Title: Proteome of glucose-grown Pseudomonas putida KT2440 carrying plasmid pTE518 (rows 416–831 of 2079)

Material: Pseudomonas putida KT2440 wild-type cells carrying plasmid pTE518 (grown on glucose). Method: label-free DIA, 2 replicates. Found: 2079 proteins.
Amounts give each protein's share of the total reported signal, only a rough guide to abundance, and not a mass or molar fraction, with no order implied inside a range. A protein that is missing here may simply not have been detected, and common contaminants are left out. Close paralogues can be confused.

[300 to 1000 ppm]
• Acyl-CoA dehydrogenase (acdA)
• Acetoin dehydrogenase, beta subunit (acoB)
• Sigma factor algU regulatory protein AlgN (algN)
• AMP nucleosidase (amn)
• Arginine biosynthesis bifunctional protein ArgJ (argJ)
• 3-dehydroquinate synthase (aroB)
• Chorismate synthase (aroC)
• Phospho-2-dehydro-3-deoxyheptonate aldolase (aroF-1)
• Outer membrane protein assembly factor BamD (bamD)
• Histidine kinase (cheA)
• Protein-glutamate methylesterase/protein-glutamine glutaminase of group 1 operon (cheB1)
• Protein phosphatase CheZ (cheZ)
• ATP-dependent Clp protease proteolytic subunit (clpP)
• Cytidylate kinase (cmk)
• Cobalamin biosynthesis protein CobW (cobW)
• Cytochrome o ubiquinol oxidase, subunit II (cyoA)
• Cytochrome o ubiquinol oxidase, subunit I (cyoB)
• Transcriptional regulator CysB (cysB)
• Sulfate adenylyltransferase subunit 2 (cysD)
• Cysteine--tRNA ligase (cysS)
• Diaminopimelate epimerase (dapF-1)
• D-alanine--D-alanine ligase B (ddlB)
• Chaperone protein DnaJ (dnaJ)
• 3-hydroxydecanoyl-[acyl-carrier-protein] dehydratase (fabA)
• Malonyl CoA-acyl carrier protein transacylase (fabD)
• Fatty acid oxidation complex subunit alpha (fadB)
• Enoyl-CoA hydratase/isomerase FadB1x (fadB1x)
• Fructose-1,6-bisphosphatase class 1 (fbp)
• Ferredoxin--NADP reductase (fpr)
• Outer membrane ferripyoverdine receptor (fpvA)
• ATP-dependent zinc metalloprotease FtsH (ftsH)
• Signal recognition particle receptor FtsY (ftsY)
• Glucose dehydrogenase (Pyrroloquinoline-quinone) (gcd)
• Glutamate dehydrogenase (gdhA)
• Phosphoglucosamine mutase (glmM)
• Bifunctional glutamine synthetase adenylyltransferase/adenylyl-removing enzyme (glnE)
• 6-phosphogluconate dehydrogenase (gnd)
• Gluconokinase (gnuK)
• Glutathione reductase (gor)
• Glycerol-3-phosphate dehydrogenase [NAD(P)+] (gpsA)
• Delta-aminolevulinic acid dehydratase (hemB-1)
• Glutamate-1-semialdehyde 2,1-aminomutase (hemL)
• Histidinol-phosphate aminotransferase (hisC)
• Bifunctional protein HldE (hldE)
• Ribosome hibernation promoting factor (hpf)
• 33 kDa chaperonin (hslO)
• DNA-binding protein HU-alpha (hupA)
• Iron-sulfur cluster assembly scaffold protein IscU (iscU)
• 4-hydroxy-3-methylbut-2-en-1-yl diphosphate synthase (flavodoxin) (ispG)
• Elongation factor 4 (lepA)
• 3-isopropylmalate dehydratase large subunit (leuC)
• Lon protease (lon-1)
• Methyl-accepting chemotaxis protein McpQ (mcpQ)
• Methyl-accepting chemotaxis protein McpS (mcpS)
• 5-methyltetrahydrofolate--homocysteine methyltransferase (metH)
• Methylmalonate-semialdehyde dehydrogenase (mmsA-1)
• 3-hydroxyisobutyrate dehydrogenase (mmsB)
• UDP-N-acetylmuramate:L-alanyl-gamma-D-glutamyl-meso-diaminopimelate ligase (mpl)
• Probable malate:quinone oxidoreductase 1 (mqo1)
• UDP-N-acetylmuramoylalanine--D-glutamate ligase (murD)
• UDP-N-acetylmuramoyl-tripeptide--D-alanyl-D-alanine ligase (murF)
• NADH-quinone oxidoreductase subunit B (nuoB)
• DNA-binding response regulator OmpR (ompR-1)
• DNA topoisomerase 4 subunit A (parC)
• Cytochrome b (petB)
• Poly(3-hydroxyalkanoate) polymerase 2 (phaA)
• Chorismate mutase/prephenate dehydratase (pheA)
• DNA polymerase I (polA)
• Polyamine-transporting ATPase (potG)
• Pyrimidine/purine nucleoside phosphorylase (ppnP)
• Alginate biosynthesis protein PprA (pprA)
• Exopolyphosphatase (ppx)
• TIGR04255 family protein (PP_0018)
• ABC transporter, periplasmic binding protein, putative (PP_0112)
• CBS domain protein (PP_0202)
• Glycine betaine/L-proline ABC transporter, periplasmic binding protein (PP_0296)
• Acetyltransferase, GNAT family (PP_0541)
• DUF2333 family protein (PP_0564)
• Extracellular protein, putative (PP_0570)
• Surface adhesion protein, putative (PP_0806)
• Imelysin-like domain-containing protein (PP_0909)
• Aldose-ketose isomerase (PP_1014)
• Z-ring associated protein G (PP_1309)
• AAA+ ATPase domain-containing protein (PP_1372)
• Betaine aldehyde dehydrogenase, putative (PP_1481)
• Methyl-accepting chemotaxis transducer (PP_1488)
• Aminotransferase, class I (PP_1588)
• D-isomer specific 2-hydroxyacid dehydrogenase family protein (PP_1616)
• Polyphosphate kinase-2-related domain-containing protein (PP_1752)
• Mannosyltransferase, putative (PP_1780)
• Aldolase/synthase, putative (PP_1791)
• Enoyl-CoA hydratase/isomerase family protein (PP_1845)
• Aminotransferase, class I (PP_1872)
• ATP/GTP-binding protein of the AAA+ family (PP_1876)
• Acyl-CoA dehydrogenase, putative (PP_1893)
• P-47-related protein (PP_2007)
• Putative 4-hydroxy-4-methyl-2-oxoglutarate aldolase (PP_2084)
• DUF469 domain-containing protein (PP_2099)
• DUF883 domain-containing protein (PP_2105)
• Universal stress protein (PP_2132)
• Glycerophosphoryl diester phosphodiesterase, putative (PP_2152)
• DUF883 domain-containing protein (PP_2189)
• Peptidase, M24 family protein (PP_2238)
• Uncharacterized protein (PP_2292)
• Methyl-accepting chemotaxis transducer (PP_2310)
• Aconitate hydratase, putative (PP_2336)
• Peptidase M14 domain-containing protein (PP_2364)
• Circularly permuted ATP-grasp type 2 domain-containing protein (PP_2688)
• Phosphoglucomutase, alpha-D-glucose phosphate-specific (PP_3578)
• Transcriptional regulator MvaT, P16 subunit, putative (PP_3693)
• Beta-ketothiolase (PP_3754)
• Uncharacterized protein (PP_3785)
• Beta-ketoacyl-[acyl-carrier-protein] synthase III N-terminal domain-containing protein (PP_3787)
• Glycosyl hydrolase, putative (PP_4053)
• Periplasmic thiosulfate-binding protein (PP_4305)
• Aminotransferase, class III (PP_4421)
• Nitroreductase family protein (PP_4506)
• 3-oxoacyl-(Acyl-carrier-protein) synthase III, putative (PP_4545)
• Aspartyl/asparaginy/proline hydroxylase domain-containing protein (PP_4570)
• Fumarylacetoacetase (PP_4620)
• SPFH domain/Band 7 family protein (PP_4834)
• Oxidoreductase, short chain dehydrogenase/reductase family (PP_4862)
• Azurin (PP_4870)
• Methyl-accepting chemotaxis transducer, putative (PP_4888)
• tRNA threonylcarbamoyladenosine biosynthesis protein TsaE (PP_4898)
• Sensory box protein/response regulator (PP_4959)
• Long-chain acyl-CoA thioester hydrolase family protein (PP_4975)
• Amino acid ABC transporter, periplasmic amino acid-binding protein (PP_5024)
• Fumarylacetoacetate hydrolase family protein (PP_5153)
• Aminotransferase, class III (PP_5182)
• Glutamine synthetase, putative (PP_5183)
• Iron ABC transporter, periplasmic iron-binding protein, putative (PP_5196)
• Aldehyde dehydrogenase family protein (PP_5258)
• Aldehyde dehydrogenase family protein (PP_5278)
• Transcriptional regulator, LysR family (PP_5309)
• Beta-propeller fold lactonase family protein (PP_5392)
• Tail-specific protease prc (prc)
• Peptide chain release factor 3 (prfC)
• Glutamate 5-kinase (proB)
• 2-methylisocitrate lyase (prpB)
• N5-carboxyaminoimidazole ribonucleotide synthase (purK)
• Formyltetrahydrofolate deformylase (purU-2)
• Dihydroorotase (pyrC)
• Orotate phosphoribosyltransferase (pyrE)
• Orotidine 5'-phosphate decarboxylase (pyrF)
• Uridylate kinase (pyrH)
• Protein RecA (recA)
• 3,4-dihydroxy-2-butanone 4-phosphate synthase (ribBA-1)
• 6,7-dimethyl-8-ribityllumazine synthase (ribH)
• Ribulose-phosphate 3-epimerase (rpe)
• Large ribosomal subunit protein uL30 (rpmD)
• Large ribosomal subunit protein bL31 (rpmE)
• Large ribosomal subunit protein bL32 (rpmF)
• Large ribosomal subunit protein bL33 (rpmG)
• Large ribosomal subunit protein bL35 (rpmI)
• Small ribosomal subunit protein uS15 (rpsO)
• Small ribosomal subunit protein uS19 (rpsS)
• Succinate dehydrogenase, cytochrome b556 subunit (sdhC)
• Protein-export protein SecB (secB)
• Phosphoserine phosphatase (serB)
• Peptidyl-prolyl cis-trans isomerase (slyD)
• Biosynthetic arginine decarboxylase (speA)
• Soluble pyridine nucleotide transhydrogenase (sthA)
• DNA topoisomerase 1 (topA)
• Anthranilate phosphoribosyltransferase (trpD)
• Thioredoxin (trx-1)
• Toluene tolerance ABC transporter, periplasmic substrate-binding protein (ttg2C)
• Probable efflux pump outer membrane protein TtgC (ttgC)
• Tyrosine--tRNA ligase (tyrS)
• Ubiquinone/menaquinone biosynthesis C-methyltransferase UbiE (ubiE)
• Uracil phosphoribosyltransferase (upp)
• Preprotein translocase, YajC subunit (yajC)
• Membrane protein insertase YidC (yidC)

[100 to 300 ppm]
• General amino acid ABC transporter, ATP-binding protein (aapP)
• Acetyl-coenzyme A synthetase 2 (acsA2)
• Alginate biosynthesis transcriptional regulatory protein AlgB (algB)
• Broad specificity amino-acid racemase (alr)
• Amino-acid acetyltransferase (argA)
• Ornithine carbamoyltransferase (argF)
• Arginine N-succinyltransferase (aruG)
• N-succinylarginine dihydrolase (astB)
• N-succinylglutamate 5-semialdehyde dehydrogenase (astD)
• ATP-dependent dethiobiotin synthetase BioD (bioD)
• 2-oxoisovalerate dehydrogenase, lipoamide acyltransferase component (bkdB)
• Cytoplasmic axial filament protein (cafA)
• Catechol 1,2-dioxygenase (catA)
• Cytochrome c-type biogenesis protein CcmE (ccmE)
• Cbb3-type cytochrome c oxidase subunit (ccoP-2)
• Chemotaxis protein CheV (chev-2)
• Chemotaxis protein CheV (cheV-3)
• Chemotaxis protein CheY (cheY)
• Ubiquinol oxidase subunit I, cyanide insensitive (cioA)
• ATP-dependent Clp protease, ATP-binding subunit ClpA (clpA)
• Phosphopantothenoylcysteine decarboxylase/phosphopantothenate--cysteine ligase (coaBC)
• Cytosine deaminase (codA)
• Cell division coordinator CpoB (cpoB)
• Catabolite repression control protein (crc)
• Translational regulator CsrA (csrA)
• Carbon starvation protein CstA (cstA)
• Siroheme synthase (cysG)
• Phosphoadenosine phosphosulfate reductase (cysH)
• dCTP deaminase (dcd)
• GTPase Der (der)
• 1-deoxy-D-xylulose-5-phosphate synthase (dxs)
• Ecotin (eco)
• Enhancing lycopene biosynthesis protein 2 (elbB)
• 3-oxoacyl-[acyl-carrier-protein] synthase 2 (fabF)
• Long-chain-fatty-acid-CoA ligase (fadD)
• Signal recognition particle protein (ffh)
• Peptidyl-prolyl cis-trans isomerase (fklB-1)
• Site-determining protein (fleN)
• Flagellar hook-associated protein 2 (fliD)
• Bifunctional protein FolD 2 (folD2)
• Phosphotransferase system, fructose-specific EI/HPr/EIIA components (fruB)
• Cell division protein FtsZ (ftsZ)
• Glycine dehydrogenase (decarboxylating) 2 (gcvP2)
• Aminomethyltransferase (gcvT)
• Gamma-glutamyltransferase (ggt-2)
• 1,4-alpha-glucan branching enzyme GlgB (glgB)
• Glutamine--fructose-6-phosphate aminotransferase [isomerizing] (glmS)
• Thiosulfate sulfurtransferase GlpE (glpE)
• Glycerol kinase (glpK)
• Transcription elongation factor GreA (greA)
• Glutathione synthetase (gshB)
• Uroporphyrinogen decarboxylase (hemE)
• RNA-binding protein Hfq (hfq)
• Imidazoleglycerol-phosphate dehydratase (hisB)
• Imidazole glycerol phosphate synthase subunit HisF (hisF)
• Imidazole glycerol phosphate synthase subunit HisH (hisH)
• 4-hydroxyphenylpyruvate dioxygenase (hpd)
• ATP-dependent helicase HrpA (hrpA)
• Chaperone protein HscA homolog (hscA)
• ATP-dependent protease subunit HslV (hslV)
• Octylprenyl diphosphate synthase (ispB)
• Isovaleryl-CoA dehydrogenase (ivd)
• 2-dehydro-3-deoxyphosphooctonate aldolase 2 (kdsA2)
• DNA ligase (ligA)
• L-lactate dehydrogenase (lldD)
• Outer-membrane lipoprotein carrier protein (lolA)
• Dihydrolipoyl dehydrogenase (lpd3)
• Diaminopimelate decarboxylase (lysA-2)
• Methionine aminopeptidase (map)
• Methyl-accepting chemotaxis protein McpG (mcpG)
• O-succinylhomoserine sulfhydrylase (metZ)
• Transcription-repair-coupling factor (mfd)
• Molybdenum cofactor biosynthesis protein B (moaB-1)
• Probable malate:quinone oxidoreductase 2 (mqo2)
• Probable malate:quinone oxidoreductase 3 (mqo3/mqo2)
• Large-conductance mechanosensitive channel (mscL)
• N-acetylmuramic acid 6-phosphate phosphatase (mupP)
• UDP-N-acetylmuramate--L-alanine ligase (murC)
• UDP-N-acetylglucosamine--N-acetylmuramyl-(pentapeptide) pyrophosphoryl-undecaprenol N-acetylglucosamine transferase (murG)
• DNA mismatch repair protein MutS (mutS)
• Nicotinate-nucleotide pyrophosphorylase (nadC)
• Carboxynorspermidine/carboxyspermidine decarboxylase (nspC)
• Histidine kinase (ntrB)
• NADH dehydrogenase I, E subunit (nuoE)
• NADH-quinone oxidoreductase subunit I (nuoI)
• Transcription antitermination protein NusB (nusB)
• GTPase Obg (obg)
• Pantothenate synthetase (panC)
• Probable chromosome-partitioning protein ParB (parB)
• DNA topoisomerase 4 subunit B (parE)
• Poly(3-hydroxyalkanoate) polymerase 2 (phaC)
• Enoyl-CoA hydratase, R-specific (phaJ1)
• Transcriptional regulatory protein PhoP (phoP)
• Type IV pili response regulator PilH (pilH)
• Proline iminopeptidase (pip)
• Phosphoenolpyruvate carboxylase (ppc)
• Polyphosphate kinase (ppk)
• Transcriptional regulator MvaT, P16 subunit, putative (PP_0017)
• Sco1/SenC family protein (PP_0111)
• Lipoprotein, putative (PP_0116)
• Cytochrome c4 (PP_0126)
• Toxin secretion ATP-binding protein (PP_0167)
• Transcriptional factor-related protein (PP_0173)
• Glutathione S-transferase family protein (PP_0183)
• Tabtoxinine-beta-lactam limiting dipeptidase, putative (PP_0203)
• HIT family protein (PP_0428)
• Formate dehydrogenase, iron-sulfur subunit (PP_0490)
• Hemerythrin-like domain-containing protein (PP_0536)
• 3-oxoacyl-(Acyl-carrier-protein) reductase (PP_0581)
• Oxidoreductase, short chain dehydrogenase/reductase family (PP_0592)
• Beta-alanine--pyruvate transaminase (PP_0596)
• Hydrolase, isochorismatase family (PP_0711)
• Peptidase M48 domain-containing protein (PP_0759)
• Response regulator/TPR domain protein (PP_0768)
• OmpA family protein (PP_0773)
• Donor of Fe2+ and regulator of cysteine desulfurase activity (PP_0848)
• Ancillary SecYEG translocon subunit (PP_0855)
• Aminotransferase, class I (PP_0858)
• Response regulator (PP_0888)
• ThiJ/PfpI family protein (PP_0893)
• Acyl-CoA dehydrogenase (PP_0925)
• ABC transporter, ATP-binding protein, putative (PP_0953)
• DUF5064 domain-containing protein (PP_0998)
• Sugar ABC transporter, permease protein (PP_1016)
• Amino acid ABC transporter, ATP-binding protein (PP_1068)
• Synthetase, putative (PP_1111)
• Dienelactone hydrolase family protein (PP_1184)
• DUF1456 family protein (PP_1190)
• DUF945 domain-containing protein (PP_1230)
• Oxidoreductase, aldo/keto reductase family (PP_1314)
• Lipoprotein, putative (PP_1322)
• Glutathione S-transferase family protein (PP_1347)
• Nucleotide-binding protein PP_1352 (PP_1352)
• tRNA-modifying protein YgfZ (PP_1423)
• Polyamine ABC transporter, periplasmic polyamine-binding protein (PP_1486)
• OmpA family protein (PP_1502)
• Thioredoxin, putative (PP_1646)
• Dehydrogenase (PP_1663)
• Alcohol dehydrogenase, zinc-containing (PP_1720)
• Glycine betaine-binding protein, putative (PP_1741)
• DUF2059 domain-containing protein (PP_1756)
• Oxidoreductase, short chain dehydrogenase/reductase family (PP_1763)
• Alcohol dehydrogenase, zinc-containing (PP_1816)
• Hydrolase, isochorismatase family (PP_1826)
• Glutathione peroxidase (PP_1874)
• ABC transporter, ATP-binding protein (PP_1895)
• UPF0434 protein PP_1901 (PP_1901)
• Peptidase, putative (PP_1908)
• Sensory box protein (PP_1983)
• MOSC domain-containing protein (PP_2129)
• ABC transporter, ATP-binding protein (PP_2131)
• Response regulator (PP_2355)
• DUF934 domain-containing protein (PP_2370)
• Transporter (PP_2380)
• Transcriptional regulator, IclR family (PP_2601)
• Peptidase (PP_2685)
• DUF403 domain-containing protein (PP_2687)
• Amidase family protein (PP_2932)
• Uricase/urate oxidase (PP_3099)
• Exopolysaccharide biosynthesis/transport protein, putative (PP_3128)
• Oxidoreductase, putative (PP_3146)
• Universal stress protein family (PP_3288)
• Gluconate dehydrogenase cytochrome c subunit, putative (PP_3382)
• Gluconate dehydrogenase, putative (PP_3383)
• Gluconate 2-dehydrogenase gamma subunit (PP_3384)
• Enoly-coenzyme A hydratase/isomerase family protein (PP_3491)
• Endoribonuclease L-PSP (PP_3496)
• Cofactor of beta-methylthiolation of ribosomal protein S12 (PP_3620)
• Isoquinoline 1-oxidoreductase, beta subunit, putative (PP_3622)
• Transcriptional regulator, GntR family (PP_3649)
• Glutathione S-transferase family protein (PP_3742)
• Cytochrome c family protein (PP_3822)
• Cytochrome c-type protein (PP_3823)
• Choline/carnitine/betaine transporter family protein (PP_3957)
• ATP-binding protein (PP_3988)
• Malto-oligosyltrehalose trehalohydrolase (PP_4051)
• ISPpu15, transposase Orf2 (PP_4091)
• Transcriptional regulator, GntR family (PP_4283)
• Hydantoin racemase, putative (PP_4310)
• Phenazine biosynthesis protein, PhzF family (PP_4315)
• Anti-sigma F factor antagonist, putative (PP_4364)
• 3-oxoacyl-(Acyl-carrier-protein) synthase III (PP_4379)
• YecA family protein (PP_4517)
• Aerotaxis receptor, putative (PP_4521)
• ATP-dependent RNA helicase, DEAD box family (PP_4532)
• ATPase, AAA family (PP_4573)
• SMc04008-like domain-containing protein (PP_4633)
• CobW/P47K family protein (PP_4639)
• Cyclic diguanosine monophosphate-binding protein (PP_4642)
• Heme/hemin ABC transporter, periplasmic heme/hemin-binding protein (PP_4689)
• DUF748 domain-containing protein (PP_4704)
• OsmY-related protein (PP_4707)
• Alcohol dehydrogenase, zinc-containing (PP_4760)
• PhoH family protein (PP_4787)
• Membrane-bound lytic murein transglycosylase, putative (PP_4798)
• UPF0250 protein PP_4802 (PP_4802)
• MaoC domain protein (PP_4817)
• Iron ABC transporter, periplasmic iron-binding protein, putative (PP_4881)
• MutT/nudix family protein (PP_4919)
• FAD dependent oxidoreductase domain-containing protein (PP_4931)
• Rhodanese domain protein (PP_5055)
• Ribosomal RNA large subunit methyltransferase I (PP_5127)
• Lipoprotein, putative (PP_5165)
• Glutamine synthetase, putative (PP_5184)
• Thiamine triphosphatase (PP_5187)
• UPF0149 protein PP_5201 (PP_5201)
• Transcriptional regulator SutA RNAP-binding domain-containing protein (PP_5232)
• Periplasmic dipeptide-binding protein, putative (PP_5283)
• YicC family protein (PP_5295)
• Response regulator (PP_5324)
• Pyrroline-5-carboxylate reductase (proC-2)
• Dihydroorotate dehydrogenase (quinone) (pyrD)
• Transcriptional regulator PyrR (pyrR)
• Ribosome-binding factor A (rbfA)
• Ribose ABC transporter, periplasmic ribose-binding protein (rbsB)
• Sulfurtransferase (rhdA-2)
• Ribosome maturation factor RimP (rimP)
• 23S rRNA (guanosine-2'-O-)-methyltransferase RlmB (rlmB)
• Ribosomal RNA large subunit methyltransferase K/L (rlmL)
• Oxidoreductase Rmd (rmd)
• dTDP-4-dehydrorhamnose reductase (rmlD)
• Ribose-5-phosphate isomerase A (rpiA)
• Ribosomal silencing factor RsfS (rsfS)
• Ribosomal RNA small subunit methyltransferase H (rsmH)
• Succinate dehydrogenase, hydrophobic membrane anchor protein (sdhD)
• Selenocysteine-specific translation elongation factor (selB)
• Guanosine-3',5'-bis(Diphosphate) 3'-pyrophosphohydrolase (spoT)
• Single-stranded DNA-binding protein (ssb)
• Acyl-CoA thioesterase II (tesB)
• Queuine tRNA-ribosyltransferase (tgt)
• Phosphomethylpyrimidine kinase (thiD)
• Thiazole synthase (thiG)
• Homoserine kinase (thrB)
• TldD protein (tldD)
• Biopolymer transport protein TolQ (tolQ)
• Anthranilate synthase, component II (trpG)
• Toluene-tolerance protein (ttg2D)
• Probable efflux pump periplasmic linker TtgA (ttgA)
• Probable efflux pump membrane transporter TtgB (ttgB)
• Urease accessory protein UreG (ureG)
• UvrABC system protein A (uvrA)
• Xanthine phosphoribosyltransferase (xpt)
• Exodeoxyribonuclease III (xthA)